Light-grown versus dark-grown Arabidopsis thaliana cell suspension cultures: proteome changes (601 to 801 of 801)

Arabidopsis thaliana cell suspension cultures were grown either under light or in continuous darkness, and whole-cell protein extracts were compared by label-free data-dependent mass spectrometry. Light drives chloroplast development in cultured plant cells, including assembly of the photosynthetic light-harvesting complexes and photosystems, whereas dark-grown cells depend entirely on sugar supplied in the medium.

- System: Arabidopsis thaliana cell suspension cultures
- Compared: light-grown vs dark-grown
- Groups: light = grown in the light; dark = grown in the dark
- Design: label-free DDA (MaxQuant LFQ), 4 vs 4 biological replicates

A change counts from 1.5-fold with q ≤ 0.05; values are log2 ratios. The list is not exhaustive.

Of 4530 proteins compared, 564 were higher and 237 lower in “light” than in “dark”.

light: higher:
{"gene or accession": "CuAOzeta", "protein name": "Amine oxidase [copper-containing] zeta, peroxisomal", "log2 fold change": "+1.0", "replicates agreeing": "4/4"}
{"gene or accession": "At1g43560", "protein name": "Thioredoxin Y2, chloroplastic", "log2 fold change": "+1.0", "replicates agreeing": "4/4"}
{"gene or accession": "S-ACP-DES3", "protein name": "Stearoyl-[acyl-carrier-protein] 9-desaturase 3, chloroplastic", "log2 fold change": "+1.0", "replicates agreeing": "4/4"}
{"gene or accession": "APXT", "protein name": "L-ascorbate peroxidase T, chloroplastic", "log2 fold change": "+1.0", "replicates agreeing": "4/4"}
{"gene or accession": "CPEFG", "protein name": "Elongation factor G, chloroplastic", "log2 fold change": "+1.0", "replicates agreeing": "4/4"}
{"gene or accession": "RPL4", "protein name": "Large ribosomal subunit protein uL4c", "log2 fold change": "+1.0", "replicates agreeing": "4/4"}
{"gene or accession": "At1g78140", "protein name": "Uncharacterized methyltransferase At1g78140, chloroplastic", "log2 fold change": "+1.0", "replicates agreeing": "4/4"}
{"gene or accession": "PMP22", "protein name": "Peroxisomal membrane protein PMP22", "log2 fold change": "+1.0", "replicates agreeing": "3/3"}
{"gene or accession": "DTC", "protein name": "Mitochondrial dicarboxylate/tricarboxylate transporter DTC", "log2 fold change": "+0.9", "replicates agreeing": "4/4"}
{"gene or accession": "AT3G52230.1", "protein name": "hypothetical protein", "log2 fold change": "+0.9", "replicates agreeing": "4/4"}
{"gene or accession": "PFP-BETA2", "protein name": "Pyrophosphate--fructose 6-phosphate 1-phosphotransferase subunit beta 2", "log2 fold change": "+0.9", "replicates agreeing": "4/4"}
{"gene or accession": "PPD5", "protein name": "PsbP domain-containing protein 5, chloroplastic", "log2 fold change": "+0.9", "replicates agreeing": "4/4"}
{"gene or accession": "APG3", "protein name": "Peptide chain release factor APG3, chloroplastic", "log2 fold change": "+0.9", "replicates agreeing": "4/4"}
{"gene or accession": "CM1", "protein name": "Chorismate mutase 1, chloroplastic", "log2 fold change": "+0.9", "replicates agreeing": "4/4"}
{"gene or accession": "At1g58280", "protein name": "Phosphoglycerate mutase-like protein 2", "log2 fold change": "+0.9", "replicates agreeing": "4/4"}
{"gene or accession": "PV42A", "protein name": "SNF1-related protein kinase regulatory subunit gamma-like PV42a", "log2 fold change": "+0.9", "replicates agreeing": "4/4"}
{"gene or accession": "At2g20920", "protein name": "chaperone (DUF3353)", "log2 fold change": "+0.9", "replicates agreeing": "4/4"}
{"gene or accession": "ASP5", "protein name": "Aspartate aminotransferase, chloroplastic", "log2 fold change": "+0.9", "replicates agreeing": "4/4"}
{"gene or accession": "AT2G14880", "protein name": "SWIB/MDM2 domain superfamily protein", "log2 fold change": "+0.9", "replicates agreeing": "4/4"}
{"gene or accession": "DIR20", "protein name": "Dirigent protein 20", "log2 fold change": "+0.9", "replicates agreeing": "2/2"}
{"gene or accession": "GAPC2", "protein name": "Glyceraldehyde-3-phosphate dehydrogenase GAPC2, cytosolic", "log2 fold change": "+0.9", "replicates agreeing": "4/4"}
{"gene or accession": "CP31A", "protein name": "31 kDa ribonucleoprotein, chloroplastic", "log2 fold change": "+0.9", "replicates agreeing": "4/4"}
{"gene or accession": "PAE7", "protein name": "Pectin acetylesterase 7", "log2 fold change": "+0.9", "replicates agreeing": "4/4"}
{"gene or accession": "HOZ", "protein name": "Non-canonical heme oxygenase HOZ, chloroplastic", "log2 fold change": "+0.9", "replicates agreeing": "4/4"}
{"gene or accession": "ZDS1", "protein name": "Zeta-carotene desaturase, chloroplastic/chromoplastic", "log2 fold change": "+0.9", "replicates agreeing": "4/4"}
{"gene or accession": "SVR3", "protein name": "Putative elongation factor TypA-like SVR3, chloroplastic", "log2 fold change": "+0.9", "replicates agreeing": "4/4"}
{"gene or accession": "ABCB27", "protein name": "ABC transporter B family member 27", "log2 fold change": "+0.9", "replicates agreeing": "4/4"}
{"gene or accession": "At4g15545", "protein name": "Uncharacterized protein At4g15545", "log2 fold change": "+0.9", "replicates agreeing": "4/4"}
{"gene or accession": "At2g43945", "protein name": "Cysteine sulfinate desulfinase/cysteine desulfurase and related enzymes", "log2 fold change": "+0.9", "replicates agreeing": "4/4"}
{"gene or accession": "RPL15", "protein name": "Large ribosomal subunit protein uL15c", "log2 fold change": "+0.9", "replicates agreeing": "4/4"}
{"gene or accession": "PLC2/PLC7", "protein name": "Phosphoinositide phospholipase C 2", "log2 fold change": "+0.9", "replicates agreeing": "3/3"}
{"gene or accession": "AAE5/AAE6", "protein name": "Probable acyl-activating enzyme 5, peroxisomal", "log2 fold change": "+0.9", "replicates agreeing": "4/4"}
{"gene or accession": "AT5G66530", "protein name": "Galactose mutarotase-like superfamily protein", "log2 fold change": "+0.9", "replicates agreeing": "4/4"}
{"gene or accession": "RPL29", "protein name": "Large ribosomal subunit protein uL29c", "log2 fold change": "+0.9", "replicates agreeing": "4/4"}
{"gene or accession": "PSRP2", "protein name": "Small ribosomal subunit protein cS22", "log2 fold change": "+0.9", "replicates agreeing": "4/4"}
{"gene or accession": "NMT2", "protein name": "Phosphoethanolamine N-methyltransferase 2", "log2 fold change": "+0.9", "replicates agreeing": "4/4"}
{"gene or accession": "AXS2", "protein name": "UDP-D-apiose/UDP-D-xylose synthase 2", "log2 fold change": "+0.9", "replicates agreeing": "4/4"}
{"gene or accession": "rps8", "protein name": "Small ribosomal subunit protein uS8c", "log2 fold change": "+0.9", "replicates agreeing": "4/4"}
{"gene or accession": "MSR4", "protein name": "Peptide methionine sulfoxide reductase A4, chloroplastic", "log2 fold change": "+0.9", "replicates agreeing": "4/4"}
{"gene or accession": "GLDP1", "protein name": "Glycine dehydrogenase (decarboxylating) 1, mitochondrial", "log2 fold change": "+0.9", "replicates agreeing": "4/4"}
{"gene or accession": "At4g29670", "protein name": "Thioredoxin-like 2-2, chloroplastic", "log2 fold change": "+0.9", "replicates agreeing": "4/4"}
{"gene or accession": "PRXIIE", "protein name": "Peroxiredoxin-2E, chloroplastic", "log2 fold change": "+0.9", "replicates agreeing": "4/4"}
{"gene or accession": "ARC5", "protein name": "Dynamin-like protein ARC5", "log2 fold change": "+0.9", "replicates agreeing": "4/4"}
{"gene or accession": "CRK4", "protein name": "CDPK-related kinase 4", "log2 fold change": "+0.9", "replicates agreeing": "4/4"}
{"gene or accession": "CLPR2", "protein name": "ATP-dependent Clp protease proteolytic subunit-related protein 2, chloroplastic", "log2 fold change": "+0.9", "replicates agreeing": "4/4"}
{"gene or accession": "HCF101", "protein name": "Fe-S cluster assembly factor HCF101, chloroplastic", "log2 fold change": "+0.9", "replicates agreeing": "4/4"}
{"gene or accession": "AT5G13360", "protein name": "Auxin-responsive GH3 family protein", "log2 fold change": "+0.9", "replicates agreeing": "4/4"}
{"gene or accession": "FLN2", "protein name": "Fructokinase-like 2, chloroplastic", "log2 fold change": "+0.9", "replicates agreeing": "4/4"}
{"gene or accession": "ABC1", "protein name": "Protein ABC transporter 1, mitochondrial", "log2 fold change": "+0.9", "replicates agreeing": "4/4"}
{"gene or accession": "AT5G38660", "protein name": "acclimation of photosynthesis to environment", "log2 fold change": "+0.9", "replicates agreeing": "4/4"}
{"gene or accession": "FAP1", "protein name": "Fatty-acid-binding protein 1", "log2 fold change": "+0.9", "replicates agreeing": "4/4"}
{"gene or accession": "PDX13", "protein name": "Pyridoxal 5'-phosphate synthase subunit PDX1.3", "log2 fold change": "+0.9", "replicates agreeing": "4/4"}
{"gene or accession": "SKL2", "protein name": "Probable inactive shikimate kinase like 2, chloroplastic", "log2 fold change": "+0.9", "replicates agreeing": "4/4"}
{"gene or accession": "TRZ2", "protein name": "tRNase Z TRZ2, chloroplastic", "log2 fold change": "+0.9", "replicates agreeing": "4/4"}
{"gene or accession": "ABCG7", "protein name": "ABC transporter G family member 7", "log2 fold change": "+0.9", "replicates agreeing": "4/4"}
{"gene or accession": "AT4G22710.1", "protein name": "cytochrome P450%2C family 706%2C subfamily A%2C polypeptide 2", "log2 fold change": "+0.8", "replicates agreeing": "4/4"}
{"gene or accession": "BAS1", "protein name": "2-Cys peroxiredoxin BAS1, chloroplastic", "log2 fold change": "+0.8", "replicates agreeing": "4/4"}
{"gene or accession": "LPR2", "protein name": "Multicopper oxidase LPR2", "log2 fold change": "+0.8", "replicates agreeing": "4/4"}
{"gene or accession": "LESV", "protein name": "Protein LIKE EARLY STARVATION, chloroplastic", "log2 fold change": "+0.8", "replicates agreeing": "3/3"}
{"gene or accession": "PMAT1", "protein name": "Phenolic glucoside malonyltransferase 1", "log2 fold change": "+0.8", "replicates agreeing": "4/4"}
{"gene or accession": "AT5G08540.1", "protein name": "ribosomal RNA small subunit methyltransferase J", "log2 fold change": "+0.8", "replicates agreeing": "4/4"}
{"gene or accession": "NSP5", "protein name": "Thiohydroximate-O-sulfate sulfur/sulfate-lyase (nitrile-forming) NSP5", "log2 fold change": "+0.8", "replicates agreeing": "4/4"}
{"gene or accession": "SDH1-2", "protein name": "Succinate dehydrogenase [ubiquinone] flavoprotein subunit 2, mitochondrial", "log2 fold change": "+0.8", "replicates agreeing": "4/4"}
{"gene or accession": "RCCR", "protein name": "Red chlorophyll catabolite reductase, chloroplastic", "log2 fold change": "+0.8", "replicates agreeing": "4/4"}
{"gene or accession": "CAT1", "protein name": "Catalase-1", "log2 fold change": "+0.8", "replicates agreeing": "4/4"}
{"gene or accession": "UGLYAH", "protein name": "(S)-ureidoglycine aminohydrolase", "log2 fold change": "+0.8", "replicates agreeing": "4/4"}
{"gene or accession": "At1g27530", "protein name": "Ubiquitin-fold modifier-conjugating enzyme 1", "log2 fold change": "+0.8", "replicates agreeing": "4/4"}
{"gene or accession": "AT5G16660.2", "protein name": "Low-density receptor-like protein", "log2 fold change": "+0.8", "replicates agreeing": "4/4"}
{"gene or accession": "At5g06060", "protein name": "Tropinone reductase homolog At5g06060", "log2 fold change": "+0.8", "replicates agreeing": "4/4"}
{"gene or accession": "PHS1", "protein name": "Alpha-glucan phosphorylase 1", "log2 fold change": "+0.8", "replicates agreeing": "4/4"}
{"gene or accession": "AT4G17100.1", "protein name": "poly(U)-specific endoribonuclease-B protein", "log2 fold change": "+0.8", "replicates agreeing": "4/4"}
{"gene or accession": "RH3", "protein name": "DEAD-box ATP-dependent RNA helicase 3, chloroplastic", "log2 fold change": "+0.8", "replicates agreeing": "4/4"}
{"gene or accession": "PH1", "protein name": "Pleckstrin homology domain-containing protein 1", "log2 fold change": "+0.8", "replicates agreeing": "4/4"}
{"gene or accession": "ALEU", "protein name": "Thiol protease aleurain", "log2 fold change": "+0.8", "replicates agreeing": "4/4"}
{"gene or accession": "OVA4", "protein name": "Tryptophan--tRNA ligase, chloroplastic/mitochondrial", "log2 fold change": "+0.8", "replicates agreeing": "4/4"}
{"gene or accession": "TIM", "protein name": "Triosephosphate isomerase, chloroplastic", "log2 fold change": "+0.8", "replicates agreeing": "4/4"}
{"gene or accession": "4CLL5", "protein name": "Peroxisomal OPC-8:0-CoA ligase 1", "log2 fold change": "+0.8", "replicates agreeing": "4/4"}
{"gene or accession": "IMDH1", "protein name": "3-isopropylmalate dehydrogenase 1, chloroplastic", "log2 fold change": "+0.8", "replicates agreeing": "4/4"}
{"gene or accession": "GRXS16", "protein name": "Bifunctional monothiol glutaredoxin-S16, chloroplastic", "log2 fold change": "+0.8", "replicates agreeing": "4/4"}
{"gene or accession": "CRD1", "protein name": "Magnesium-protoporphyrin IX monomethyl ester [oxidative] cyclase, chloroplastic", "log2 fold change": "+0.8", "replicates agreeing": "4/4"}
{"gene or accession": "ABCC4", "protein name": "ABC transporter C family member 4", "log2 fold change": "+0.8", "replicates agreeing": "4/4"}
{"gene or accession": "RPI3", "protein name": "Probable ribose-5-phosphate isomerase 3, chloroplastic", "log2 fold change": "+0.8", "replicates agreeing": "4/4"}
{"gene or accession": "At3g26720", "protein name": "Alpha-mannosidase At3g26720", "log2 fold change": "+0.8", "replicates agreeing": "4/4"}
{"gene or accession": "rpoB", "protein name": "DNA-directed RNA polymerase subunit beta", "log2 fold change": "+0.8", "replicates agreeing": "4/4"}
{"gene or accession": "AT5G48650.1", "protein name": "Nuclear transport factor 2 (NTF2) family protein with RNA binding (RRM-RBD-RNP motifs) domain-containing protein", "log2 fold change": "+0.8", "replicates agreeing": "4/4"}
{"gene or accession": "PGMP", "protein name": "Phosphoglucomutase, chloroplastic", "log2 fold change": "+0.8", "replicates agreeing": "4/4"}
{"gene or accession": "AT5G65760.1", "protein name": "Serine carboxypeptidase S28 family protein", "log2 fold change": "+0.8", "replicates agreeing": "4/4"}
{"gene or accession": "APS2", "protein name": "ATP sulfurylase 2", "log2 fold change": "+0.8", "replicates agreeing": "4/4"}
{"gene or accession": "At4g13200", "protein name": "Uncharacterized protein At4g13200, chloroplastic", "log2 fold change": "+0.8", "replicates agreeing": "4/4"}
{"gene or accession": "FHY", "protein name": "Bifunctional riboflavin kinase/FMN phosphatase", "log2 fold change": "+0.8", "replicates agreeing": "4/4"}
{"gene or accession": "SPP", "protein name": "Stromal processing peptidase, chloroplastic", "log2 fold change": "+0.8", "replicates agreeing": "4/4"}
{"gene or accession": "At5g22620", "protein name": "Probable 2-carboxy-D-arabinitol-1-phosphatase", "log2 fold change": "+0.8", "replicates agreeing": "4/4"}
{"gene or accession": "ABCI8", "protein name": "Iron-sulfur cluster assembly SufBD family protein ABCI8, chloroplastic", "log2 fold change": "+0.8", "replicates agreeing": "4/4"}
{"gene or accession": "ANN1", "protein name": "Annexin D1", "log2 fold change": "+0.8", "replicates agreeing": "4/4"}
{"gene or accession": "AT1G19140.1", "protein name": "ubiquinone biosynthesis COQ9-like protein", "log2 fold change": "+0.8", "replicates agreeing": "4/4"}
{"gene or accession": "At3g12800", "protein name": "Peroxisomal 2,4-dienoyl-CoA reductase [(3E)-enoyl-CoA-producing]", "log2 fold change": "+0.8", "replicates agreeing": "4/4"}
{"gene or accession": "RRF", "protein name": "Ribosome-recycling factor, chloroplastic", "log2 fold change": "+0.8", "replicates agreeing": "4/4"}
{"gene or accession": "DHAR3", "protein name": "Glutathione S-transferase DHAR3, chloroplastic", "log2 fold change": "+0.8", "replicates agreeing": "4/4"}
{"gene or accession": "RPL24", "protein name": "Large ribosomal subunit protein uL24c", "log2 fold change": "+0.8", "replicates agreeing": "4/4"}
{"gene or accession": "NUDT19", "protein name": "Nudix hydrolase 19, chloroplastic", "log2 fold change": "+0.8", "replicates agreeing": "4/4"}
{"gene or accession": "BXL6", "protein name": "Probable beta-D-xylosidase 6", "log2 fold change": "+0.8", "replicates agreeing": "4/4"}
{"gene or accession": "EDD1", "protein name": "Glycine--tRNA ligase, chloroplastic/mitochondrial 2", "log2 fold change": "+0.8", "replicates agreeing": "4/4"}
{"gene or accession": "VHA-F", "protein name": "V-type proton ATPase subunit F", "log2 fold change": "+0.8", "replicates agreeing": "4/4"}
{"gene or accession": "AT3G43540", "protein name": "initiation factor 4F subunit (DUF1350)", "log2 fold change": "+0.8", "replicates agreeing": "4/4"}
{"gene or accession": "HISN1B", "protein name": "ATP phosphoribosyltransferase 2, chloroplastic", "log2 fold change": "+0.8", "replicates agreeing": "4/4"}
{"gene or accession": "AT2G36290", "protein name": "alpha/beta-Hydrolases superfamily protein", "log2 fold change": "+0.8", "replicates agreeing": "4/4"}
{"gene or accession": "AMY3", "protein name": "Alpha-amylase 3, chloroplastic", "log2 fold change": "+0.8", "replicates agreeing": "4/4"}
{"gene or accession": "CP29B", "protein name": "RNA-binding protein CP29B, chloroplastic", "log2 fold change": "+0.8", "replicates agreeing": "4/4"}
{"gene or accession": "UPL1", "protein name": "E3 ubiquitin-protein ligase UPL1", "log2 fold change": "+0.8", "replicates agreeing": "4/4"}
{"gene or accession": "RD19A", "protein name": "Cysteine protease RD19A", "log2 fold change": "+0.7", "replicates agreeing": "4/4"}
{"gene or accession": "PREP1", "protein name": "Presequence protease 1, chloroplastic/mitochondrial", "log2 fold change": "+0.7", "replicates agreeing": "4/4"}
{"gene or accession": "At1g07040", "protein name": "2-oxoadipate dioxygenase/decarboxylase, chloroplastic", "log2 fold change": "+0.7", "replicates agreeing": "4/4"}
{"gene or accession": "At3g51250", "protein name": "Senescence/dehydration-associated protein At3g51250", "log2 fold change": "+0.7", "replicates agreeing": "4/4"}
{"gene or accession": "BGLU15", "protein name": "Beta-glucosidase 15", "log2 fold change": "+0.7", "replicates agreeing": "4/4"}
{"gene or accession": "D14", "protein name": "Strigolactone esterase D14", "log2 fold change": "+0.7", "replicates agreeing": "4/4"}
{"gene or accession": "FDH1", "protein name": "Formate dehydrogenase, chloroplastic/mitochondrial", "log2 fold change": "+0.7", "replicates agreeing": "4/4"}
{"gene or accession": "RPS1", "protein name": "Small ribosomal subunit protein bS1c", "log2 fold change": "+0.7", "replicates agreeing": "4/4"}
{"gene or accession": "GLDP2", "protein name": "Glycine dehydrogenase (decarboxylating) 2, mitochondrial", "log2 fold change": "+0.7", "replicates agreeing": "4/4"}
{"gene or accession": "PAO", "protein name": "Pheophorbide a oxygenase, chloroplastic", "log2 fold change": "+0.7", "replicates agreeing": "4/4"}
{"gene or accession": "FMOGS-OX5", "protein name": "Flavin-containing monooxygenase FMO GS-OX5", "log2 fold change": "+0.7", "replicates agreeing": "4/4"}
{"gene or accession": "GGPPS1", "protein name": "Heterodimeric geranylgeranyl pyrophosphate synthase large subunit 1, chloroplastic", "log2 fold change": "+0.7", "replicates agreeing": "4/4"}
{"gene or accession": "GSA2", "protein name": "Glutamate-1-semialdehyde 2,1-aminomutase 2, chloroplastic", "log2 fold change": "+0.7", "replicates agreeing": "4/4"}
{"gene or accession": "CATHB3", "protein name": "Cathepsin B-like protease 3", "log2 fold change": "+0.7", "replicates agreeing": "4/4"}
{"gene or accession": "FTRA1", "protein name": "Ferredoxin-thioredoxin reductase subunit A1, chloroplastic", "log2 fold change": "+0.7", "replicates agreeing": "4/4"}
{"gene or accession": "PEX11D", "protein name": "Peroxisomal membrane protein 11D", "log2 fold change": "+0.7", "replicates agreeing": "4/4"}
{"gene or accession": "PAP12", "protein name": "Fe(3+)-Zn(2+) purple acid phosphatase 12", "log2 fold change": "+0.7", "replicates agreeing": "4/4"}
{"gene or accession": "At5g24490", "protein name": "30S ribosomal protein", "log2 fold change": "+0.7", "replicates agreeing": "4/4"}
{"gene or accession": "AT2G35830", "protein name": "ureidoglycolate hydrolase", "log2 fold change": "+0.7", "replicates agreeing": "4/4"}
{"gene or accession": "TRXM2", "protein name": "Thioredoxin M2, chloroplastic", "log2 fold change": "+0.7", "replicates agreeing": "4/4"}
{"gene or accession": "AT4G30600", "protein name": "signal recognition particle receptor alpha subunit family protein", "log2 fold change": "+0.7", "replicates agreeing": "4/4"}
{"gene or accession": "GGAT2", "protein name": "Glutamate--glyoxylate aminotransferase 2", "log2 fold change": "+0.7", "replicates agreeing": "4/4"}
{"gene or accession": "S-ACP-DES6", "protein name": "Stearoyl-[acyl-carrier-protein] 9-desaturase 6, chloroplastic", "log2 fold change": "+0.7", "replicates agreeing": "4/4"}
{"gene or accession": "GWD1", "protein name": "Alpha-glucan water dikinase 1, chloroplastic", "log2 fold change": "+0.7", "replicates agreeing": "4/4"}
{"gene or accession": "At3g59980", "protein name": "Nucleic acid-binding%2C OB-fold-like protein", "log2 fold change": "+0.7", "replicates agreeing": "4/4"}
{"gene or accession": "CHLD", "protein name": "Magnesium-chelatase subunit ChlD, chloroplastic", "log2 fold change": "+0.7", "replicates agreeing": "4/4"}
{"gene or accession": "PPA6", "protein name": "Soluble inorganic pyrophosphatase 6, chloroplastic", "log2 fold change": "+0.7", "replicates agreeing": "4/4"}
{"gene or accession": "PED1", "protein name": "3-ketoacyl-CoA thiolase 2, peroxisomal", "log2 fold change": "+0.7", "replicates agreeing": "4/4"}
{"gene or accession": "At1g56190", "protein name": "Phosphoglycerate kinase 2, chloroplastic", "log2 fold change": "+0.7", "replicates agreeing": "4/4"}
{"gene or accession": "SBT1.4", "protein name": "Subtilisin-like protease SBT1.4", "log2 fold change": "+0.7", "replicates agreeing": "4/4"}
{"gene or accession": "RPL11", "protein name": "Large ribosomal subunit protein uL11c", "log2 fold change": "+0.7", "replicates agreeing": "4/4"}
{"gene or accession": "ADH1", "protein name": "Alcohol dehydrogenase class-P", "log2 fold change": "+0.7", "replicates agreeing": "4/4"}
{"gene or accession": "PAP9", "protein name": "Probable plastid-lipid-associated protein 9, chloroplastic", "log2 fold change": "+0.7", "replicates agreeing": "4/4"}
{"gene or accession": "ALDH2B7", "protein name": "Aldehyde dehydrogenase family 2 member B7, mitochondrial", "log2 fold change": "+0.7", "replicates agreeing": "4/4"}
{"gene or accession": "At1g51650", "protein name": "ATP synthase subunit epsilon, mitochondrial", "log2 fold change": "+0.7", "replicates agreeing": "4/4"}
{"gene or accession": "TOM5", "protein name": "Mitochondrial import receptor subunit TOM5 homolog", "log2 fold change": "+0.7", "replicates agreeing": "4/4"}
{"gene or accession": "CYP28", "protein name": "Peptidyl-prolyl cis-trans isomerase CYP28, chloroplastic", "log2 fold change": "+0.7", "replicates agreeing": "4/4"}
{"gene or accession": "At4g10300", "protein name": "RmlC-like cupins superfamily protein", "log2 fold change": "+0.7", "replicates agreeing": "4/4"}
{"gene or accession": "PDV2", "protein name": "Plastid division protein PDV2", "log2 fold change": "+0.7", "replicates agreeing": "4/4"}
{"gene or accession": "APS4", "protein name": "ATP sulfurylase 4, chloroplastic", "log2 fold change": "+0.7", "replicates agreeing": "4/4"}
{"gene or accession": "ISA3", "protein name": "Isoamylase 3, chloroplastic", "log2 fold change": "+0.7", "replicates agreeing": "4/4"}
{"gene or accession": "QCR7-1", "protein name": "Cytochrome b-c1 complex subunit 7-1, mitochondrial", "log2 fold change": "+0.7", "replicates agreeing": "4/4"}
{"gene or accession": "ALDH10A9", "protein name": "Aminoaldehyde dehydrogenase ALDH10A9, peroxisomal", "log2 fold change": "+0.7", "replicates agreeing": "4/4"}
{"gene or accession": "NIT2", "protein name": "Nitrilase 2", "log2 fold change": "+0.7", "replicates agreeing": "4/4"}
{"gene or accession": "CLPR4", "protein name": "ATP-dependent Clp protease proteolytic subunit-related protein 4, chloroplastic", "log2 fold change": "+0.7", "replicates agreeing": "4/4"}
{"gene or accession": "GSA1", "protein name": "Glutamate-1-semialdehyde 2,1-aminomutase 1, chloroplastic", "log2 fold change": "+0.7", "replicates agreeing": "4/4"}
{"gene or accession": "SPPA", "protein name": "Serine protease SPPA, chloroplastic", "log2 fold change": "+0.7", "replicates agreeing": "4/4"}
{"gene or accession": "RALFL33/RALF23", "protein name": "Protein RALF-like 33", "log2 fold change": "+0.7", "replicates agreeing": "4/4"}
{"gene or accession": "TKL-1", "protein name": "Transketolase-1, chloroplastic", "log2 fold change": "+0.7", "replicates agreeing": "4/4"}
{"gene or accession": "ATS1", "protein name": "Glycerol-3-phosphate acyltransferase, chloroplastic", "log2 fold change": "+0.7", "replicates agreeing": "4/4"}
{"gene or accession": "At1g48200", "protein name": "At1g48200", "log2 fold change": "+0.7", "replicates agreeing": "4/4"}
{"gene or accession": "CPN10-1", "protein name": "10 kDa chaperonin 1, chloroplastic", "log2 fold change": "+0.7", "replicates agreeing": "4/4"}
{"gene or accession": "SCP2", "protein name": "Sterol carrier protein 2", "log2 fold change": "+0.7", "replicates agreeing": "4/4"}
{"gene or accession": "VTC4", "protein name": "Inositol-phosphate phosphatase", "log2 fold change": "+0.7", "replicates agreeing": "4/4"}
{"gene or accession": "WHY1", "protein name": "Single-stranded DNA-binding protein WHY1, chloroplastic", "log2 fold change": "+0.7", "replicates agreeing": "4/4"}
{"gene or accession": "GRXC2", "protein name": "Glutaredoxin-C2", "log2 fold change": "+0.7", "replicates agreeing": "4/4"}
{"gene or accession": "HISN1A", "protein name": "ATP phosphoribosyltransferase 1, chloroplastic", "log2 fold change": "+0.6", "replicates agreeing": "4/4"}
{"gene or accession": "MP3", "protein name": "Probable steroid-binding protein 3", "log2 fold change": "+0.6", "replicates agreeing": "4/4"}
{"gene or accession": "CAMTA6", "protein name": "Calmodulin-binding transcription activator 6", "log2 fold change": "+0.6", "replicates agreeing": "4/4"}
{"gene or accession": "KEA2", "protein name": "K(+) efflux antiporter 2, chloroplastic", "log2 fold change": "+0.6", "replicates agreeing": "4/4"}
{"gene or accession": "AT5G17710.3", "protein name": "Co-chaperone GrpE family protein", "log2 fold change": "+0.6", "replicates agreeing": "4/4"}
{"gene or accession": "TOM9-2", "protein name": "Mitochondrial import receptor subunit TOM9-2", "log2 fold change": "+0.6", "replicates agreeing": "4/4"}
{"gene or accession": "CLPR3", "protein name": "ATP-dependent Clp protease proteolytic subunit-related protein 3, chloroplastic", "log2 fold change": "+0.6", "replicates agreeing": "4/4"}
{"gene or accession": "CCD1", "protein name": "Carotenoid 9,10(9',10')-cleavage dioxygenase 1", "log2 fold change": "+0.6", "replicates agreeing": "4/4"}
{"gene or accession": "ACX1", "protein name": "Peroxisomal acyl-coenzyme A oxidase 1", "log2 fold change": "+0.6", "replicates agreeing": "4/4"}
{"gene or accession": "ABCI7", "protein name": "Protein ABCI7, chloroplastic", "log2 fold change": "+0.6", "replicates agreeing": "4/4"}
{"gene or accession": "CYP19-2", "protein name": "Peptidyl-prolyl cis-trans isomerase CYP19-2", "log2 fold change": "+0.6", "replicates agreeing": "4/4"}
{"gene or accession": "ACX4", "protein name": "Acyl-coenzyme A oxidase 4, peroxisomal", "log2 fold change": "+0.6", "replicates agreeing": "4/4"}
{"gene or accession": "AT4G33540", "protein name": "metallo-beta-lactamase family protein", "log2 fold change": "+0.6", "replicates agreeing": "4/4"}
{"gene or accession": "clpP1", "protein name": "Chloroplastic ATP-dependent Clp protease proteolytic subunit 1", "log2 fold change": "+0.6", "replicates agreeing": "4/4"}
{"gene or accession": "GSTL3", "protein name": "Glutathione S-transferase L3", "log2 fold change": "+0.6", "replicates agreeing": "4/4"}
{"gene or accession": "AT3G45740", "protein name": "hydrolase family protein / HAD-superfamily protein", "log2 fold change": "+0.6", "replicates agreeing": "4/4"}
{"gene or accession": "HP30-2", "protein name": "Chloroplastic import inner membrane translocase subunit HP30-2", "log2 fold change": "+0.6", "replicates agreeing": "4/4"}
{"gene or accession": "At5g07340", "protein name": "Calnexin homolog 2", "log2 fold change": "+0.6", "replicates agreeing": "4/4"}
{"gene or accession": "HO1", "protein name": "Heme oxygenase 1, chloroplastic", "log2 fold change": "+0.6", "replicates agreeing": "4/4"}
{"gene or accession": "At5g06290", "protein name": "2-Cys peroxiredoxin BAS1-like, chloroplastic", "log2 fold change": "+0.6", "replicates agreeing": "4/4"}
{"gene or accession": "AT3G11560", "protein name": "LETM1-like protein", "log2 fold change": "+0.6", "replicates agreeing": "4/4"}
{"gene or accession": "At2g38610", "protein name": "KH domain-containing protein At2g38610", "log2 fold change": "+0.6", "replicates agreeing": "4/4"}
{"gene or accession": "NDPK3/NDK4", "protein name": "Nucleoside diphosphate kinase III, chloroplastic/mitochondrial", "log2 fold change": "+0.6", "replicates agreeing": "4/4"}
{"gene or accession": "FTRC", "protein name": "Ferredoxin-thioredoxin reductase catalytic chain, chloroplastic", "log2 fold change": "+0.6", "replicates agreeing": "4/4"}
{"gene or accession": "FLA8", "protein name": "Fasciclin-like arabinogalactan protein 8", "log2 fold change": "+0.6", "replicates agreeing": "4/4"}
{"gene or accession": "CLPR1", "protein name": "ATP-dependent Clp protease proteolytic subunit-related protein 1, chloroplastic", "log2 fold change": "+0.6", "replicates agreeing": "4/4"}
{"gene or accession": "CBSX1", "protein name": "CBS domain-containing protein CBSX1, chloroplastic", "log2 fold change": "+0.6", "replicates agreeing": "4/4"}
{"gene or accession": "PDC2", "protein name": "Pyruvate decarboxylase 2", "log2 fold change": "+0.6", "replicates agreeing": "4/4"}
{"gene or accession": "CPN20", "protein name": "20 kDa chaperonin, chloroplastic", "log2 fold change": "+0.6", "replicates agreeing": "4/4"}
{"gene or accession": "FLU", "protein name": "Protein FLUORESCENT IN BLUE LIGHT, chloroplastic", "log2 fold change": "+0.6", "replicates agreeing": "4/4"}
{"gene or accession": "AT4G09040", "protein name": "RNA-binding (RRM/RBD/RNP motifs) family protein", "log2 fold change": "+0.6", "replicates agreeing": "4/4"}
{"gene or accession": "At2g27680", "protein name": "NAD(P)-linked oxidoreductase superfamily protein", "log2 fold change": "+0.6", "replicates agreeing": "4/4"}
{"gene or accession": "TOM40-1", "protein name": "Mitochondrial import receptor subunit TOM40-1", "log2 fold change": "+0.6", "replicates agreeing": "4/4"}
{"gene or accession": "PUMP1", "protein name": "Mitochondrial uncoupling protein 1", "log2 fold change": "+0.6", "replicates agreeing": "4/4"}
{"gene or accession": "PRF2", "protein name": "Profilin-2", "log2 fold change": "+0.6", "replicates agreeing": "4/4"}
{"gene or accession": "MOD1", "protein name": "Enoyl-[acyl-carrier-protein] reductase [NADH], chloroplastic", "log2 fold change": "+0.6", "replicates agreeing": "4/4"}